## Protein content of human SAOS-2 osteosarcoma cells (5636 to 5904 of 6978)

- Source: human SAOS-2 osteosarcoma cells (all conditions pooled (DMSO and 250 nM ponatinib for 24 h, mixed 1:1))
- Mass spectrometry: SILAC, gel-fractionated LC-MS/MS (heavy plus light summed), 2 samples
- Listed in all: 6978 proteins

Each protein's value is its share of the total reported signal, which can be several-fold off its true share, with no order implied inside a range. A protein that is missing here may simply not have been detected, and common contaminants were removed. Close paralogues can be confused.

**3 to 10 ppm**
- ABCB8
- AFF4
- ALKBH2
- ALKBH6
- ANKS3
- AP4S1
- APEX2
- ARB2A
- ARHGEF10L
- ARHGEF16
- ARID5B
- ATF7
- ATG4C
- ATP7A
- B4GALT3
- BET1
- BICD1
- BOLA3
- BRD9
- BRIP1
- C1D
- C1orf174
- C9orf85
- CALCOCO1
- CASP9
- CBX6
- CCNL2
- CDC37L1
- CDC7
- CDK12
- CDK14
- CENPE
- CENPP
- CHCHD1
- CIC
- CLCN6
- CLDND1
- CLIC5/CLIC6
- COL2A1
- COQ7
- CPA4
- CRLF3
- CRTC3
- CSNK1E
- CSNK1G1
- CTU1
- CUEDC1
- CUSTOS
- CXADR
- DCP2
- DHRS3
- DICER1
- DLGAP4
- DNASE1L1
- DNM1
- DNTTIP1
- DRG2
- DST
- DTD2
- DTX2
- DXO
- EAPP
- ECM1
- EIF4G3
- EMG1
- ERRFI1
- EVI5L
- FAHD1
- FAM118A
- FAM169A
- FAM8A1
- FANCG
- FEZ2
- FHIP1A
- FHIT
- FLRT3
- FLYWCH1
- FOXO3
- FRMD8
- GCAT
- GCDH
- GLCCI1
- GLT8D1
- GMEB2
- GMPR
- GNG2
- GPATCH4
- GPCPD1
- GPN2
- GSTCD
- HGSNAT
- HIRA
- HMGXB4
- HOOK2
- HSD17B7
- HSD17B8
- IL10RB
- IMPACT
- INO80C
- JUP
- KANSL3
- KCNMA1
- KCTD5
- KDM4B
- KDM5A
- KIAA0319L
- KIAA0930
- KIFC3
- KMT2B
- KRIT1
- LARP6
- LGALS7
- LIN54
- LRRC17
- LRRC41
- LZTS2
- MAD2L1BP
- MAF1
- MAGEA6
- MAGI3
- MAN2B2
- MANEA
- MAP4K3
- MAPK8
- MBD1
- MBNL1
- MCEE
- MCUR1
- MED21
- MEF2D
- METTL9
- MMP2
- MPRIP
- MRM1
- MTA1
- MTG1
- MUL1
- NCOA1
- NCOA2
- NCOA4
- NDUFAF1
- NECTIN1
- NEK3
- NEXN
- NOTCH2NLA
- NRBP2
- NUP133
- ORC1
- OSGEPL1
- PARP12
- PARP16
- PCBD1
- PCF11
- PCLAF
- PECR
- PFKFB3
- PGAP1
- PHC3
- PHF14
- PHF20L1
- PICK1
- PIGN
- PIK3R3
- PIKFYVE
- PIP4P2
- PJA2
- PLEC
- PLEKHG4
- PLSCR3
- POLR2I
- POMT1
- POMT2
- POP4
- PPT2
- PRDX2
- PRKAG2
- PRKD2
- PRPF38B
- PRSS23
- PTPN9
- RAB27B
- RAB3A
- RADX
- RALGAPA1
- RBL1
- RBM20
- RBM38/RBM24
- RCCD1
- RCOR3
- RECQL4
- RFTN2
- RGL2
- RNF11
- RNF126
- RNF5
- RNF7
- RNFT1
- RRM2B
- RSBN1L
- RSF1
- RUNX3
- S100A9
- SALL1
- SAP130
- SCIN
- SCRN3
- SEC22A
- SEC61A2
- SEPSECS
- SH3RF1
- SH3RF2
- SIRT7
- SLC16A2
- SLC23A2
- SLC25A46
- SLC29A3
- SLC49A4
- SMAD3
- SMG5
- SNRNP27
- SNX24
- SPICE1
- ST3GAL4
- STBD1
- STEAP2
- STRADA
- SUGT1
- SUOX
- SYNE1
- SYNM
- TACC2
- TAF8
- TBC1D22A
- TEAD1
- TEX30
- TFB2M
- TIA1
- TIMM17A
- TIMM22
- TLE4
- TM7SF3
- TMCO3
- TMEM120B
- TMEM147
- TMEM179B
- TMOD2
- TRAFD1
- TRIM11
- TSEN2
- TSEN54
- TTC12
- TTC33
- TUBGCP6
- TYW5
- UBTF
- UGCG
- USE1
- VPS72
- WDR24
- WDR37
- WIPI2
- WWP2
- ZBTB17
- ZC2HC1A
- ZKSCAN1
- ZNF316
- ZNF574
- ZNF593
- ZZZ3